## MKP11.12, Protein prenylyltransferase superfamily protein, Arabidopsis thaliana [Q9FFI4]

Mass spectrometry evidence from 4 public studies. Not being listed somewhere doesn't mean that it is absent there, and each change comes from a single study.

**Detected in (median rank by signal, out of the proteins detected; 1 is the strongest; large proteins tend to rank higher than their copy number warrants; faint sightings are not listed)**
• mature pollen — rank 2300 of 3700 (1 study)
• seed — rank 3800 of 7800 (1 study)
• whole plant — rank 5000 of 10000 (1 study)

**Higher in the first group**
• seeds of Arabidopsis thaliana accession Col-0 | imbibed (48 h) vs after-ripened seeds, monosomal fraction | 3× (n=3)